== feoB Fe(2+) transporter FeoB, Escherichia coli [P33650] ==

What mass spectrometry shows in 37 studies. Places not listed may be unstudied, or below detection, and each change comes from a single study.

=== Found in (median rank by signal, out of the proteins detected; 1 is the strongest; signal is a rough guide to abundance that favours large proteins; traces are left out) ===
- cultured cells | rank 960 of 2000 (25 studies, middle half 580 to 1100)
- cultured cells (Escherichia coli with Escherichia virus T7) | rank 1200 of 2700 (1 study)
- biofilm | rank 1600 of 2500 (1 study)
- cultured cells (Escherichia coli with Escherichia phage hildybeyeler) | rank 1600 of 2400 (1 study)
- biofilm (Proteus mirabilis with Escherichia coli) | rank 3000 of 5300 (1 study)
- biofilm (Proteus mirabilis with Escherichia coli with Enterococcus faecalis) | rank 3200 of 5700 (1 study)

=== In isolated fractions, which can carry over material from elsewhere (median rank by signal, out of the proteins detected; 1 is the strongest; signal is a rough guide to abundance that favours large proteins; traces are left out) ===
- cultured cells, protein aggregates | rank 61 of 2400 (1 study)
- cultured cells, membrane vesicles, gradient fraction 4 | rank 170 of 2000 (1 study)
- cultured cells, membrane vesicles, gradient fraction 3 | rank 180 of 1600 (1 study)
- cultured cells, membrane vesicles, gradient fraction 5 | rank 200 of 2000 (1 study)
- cultured cells, OOPS interphase | rank 100 of 470 (1 study)
- cultured cells, membrane vesicles, gradient fraction 2 | rank 140 of 760 (1 study)
- cultured cells, membrane vesicles, gradient fraction 6 | rank 240 of 2000 (1 study)
- cultured cells, membranes | rank 290 of 2000 (1 study)
- cultured cells, membrane vesicles, gradient fraction 7 | rank 300 of 2000 (1 study)
- cultured cells, membrane vesicles, gradient fraction 11 | rank 360 of 1900 (1 study)
- cultured cells, membrane vesicles, gradient fraction 8 | rank 420 of 2000 (1 study)
- cultured cells, insoluble fraction | rank 580 of 2000 (2 studies, 550 to 620)

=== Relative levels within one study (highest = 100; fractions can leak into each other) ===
- fractions of cultured cells: membrane vesicles, gradient fraction 4 100, membrane vesicles, gradient fraction 3 89, membrane vesicles, gradient fraction 5 80, membrane vesicles, gradient fraction 2 65, down to membrane vesicles 35

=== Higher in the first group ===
- biofilms of Escherichia coli strain Ec775 | TMN vs water control | 2x (n=4)
- uropathogenic Escherichia coli CFT073 cells grown in MOPS glucose minimal medium | fur deletion vs wild type, anaerobic growth | 13x (n=3)
- uropathogenic Escherichia coli CFT073 cells grown in MOPS glucose minimal medium | fur ryhB double deletion vs wild type, anaerobic growth | 17x (n=3)
- uropathogenic Escherichia coli CFT073 cells grown in MOPS glucose minimal medium | fur ryhB double deletion vs wild type, aerobic growth | 1.9x (n=3)
- Escherichia coli K-12 MG1655 cells grown in MOPS glucose minimal medium | fur deletion vs wild type, anaerobic growth | 66x (n=3); this study has 3 more such comparisons
- Escherichia coli K-12 cells growing in LB | 45 min outgrowth vs stationary phase (0 min) | quantified only in 45 min (n=2)
- Escherichia coli K-12 cells growing in LB | 90 min outgrowth vs stationary phase (0 min) | quantified only in 90 min (n=2)
- Escherichia coli K-12 DH5α cells grown in M9LB medium | early stationary phase vs exponential phase | 3.2x (n=3)
- OOPS interphase (protein-RNA adducts) from UV-cross-linked Escherichia coli K-12 DH5α cells grown in M9LB medium | exponential phase vs lag phase | 1.6x (n=3)
- OOPS interphase (protein-RNA adducts) from UV-cross-linked Escherichia coli cells | RNase digestion vs no RNase | 2.7x (n=4)
- Escherichia coli K-12 MG1655 cultures | 5x rnpA49 amplification vs rnpA49 parent, both at 40 C | 1.4x (n=2)
- Escherichia coli BW25113 cells grown anaerobically in LB with nitrate | mnmA deletion vs wild type | 14x (n=3)
- Escherichia coli BW25113 cells grown anaerobically in LB with nitrate | 2,2'-dipyridyl (iron chelation) vs no chelator, in tusA deletion | 450x (n=3)
- Escherichia coli K-12 MG1655 cultures in minimal medium | 0.45 mM glyphosate from start (chronic) vs vehicle control | 2.4x (n=3)
- Escherichia coli K-12 MG1655 cultures in minimal medium | 0.95 mM glyphosate from start (chronic) vs vehicle control | 3.1x (n=3)
- Escherichia coli K-12 MG1655 cultures in minimal medium | 0.95 mM glyphosate added at 4 h (acute) vs vehicle control | 2.2x (n=3)
- cultured Escherichia coli K-12 MG1655 cells grown in LB broth | lyophilized vs flash-frozen cell pellets before bead-beating | 5.4x (n=5)

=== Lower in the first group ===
- Escherichia coli K-12 cells | valine added vs no addition, editing-deficient IleRS with clpB deletion | 1.9x (n=4)
- Escherichia coli K-12 cells | norvaline added vs no addition, editing-deficient IleRS with clpB deletion | 2.1x (n=4)
- Escherichia coli K-12 cells | valine added vs no addition, editing-deficient IleRS | 1.9x (n=4)
- Escherichia coli K-12 cells | norvaline added vs no addition, editing-deficient IleRS | 2.2x (n=4)
- Escherichia coli clinical strain B36 cells | human serum vs RPMI medium, 2 h | 1.9x (n=6)
- Escherichia coli clinical strain MS14384 cells | human serum vs RPMI medium, 2 h | 1.9x (n=6)
- Escherichia coli clinical strain MS14387 cells | human serum vs RPMI medium, 2 h | 2.1x (n=6)
- uropathogenic Escherichia coli CFT073 cells grown in MOPS glucose minimal medium | aerobic vs anaerobic growth, wild type | 1.9x (n=3)
- Escherichia coli K-12 cultures grown in LB | carbon starvation (4 h in M9 salts without carbon) vs exponential growth in LB | 5.1x (n=2)
- Escherichia coli ATCC 25922 grown to early stationary phase in Mueller-Hinton broth | nitroxoline-resistant mutant M10 vs wild type | 1.8x (n=4)
- Escherichia coli ATCC 25922 cultures in LB medium | recA deletion vs wild type, both treated with ciprofloxacin | 2x (n=6)
- Escherichia coli ATCC 25922 cells grown in LB to early stationary phase | corramycin (0.125x MIC) vs DMSO | 3.3x (n=4)
- Escherichia coli BLR(DE3) cells grown in Luria Bertani broth | stationary phase (22 h) vs exponential phase (3 h) | 7.8x (n=5)
- soluble fraction of E. coli delta metC cells grown in minimal medium to stationary phase | Resc4 expression vs natural metC expression | 8.7x (n=3)

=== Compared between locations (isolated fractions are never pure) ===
- Escherichia coli K-12 MG1655 cells grown in LB to early stationary phase | Tris/Triton X-100-soluble fraction vs Tris-soluble fraction | quantified only in Triton-soluble (n=3)
- Escherichia coli cultured cells | outer membrane vesicles vs parent whole bacteria | 4.5x higher (n=3)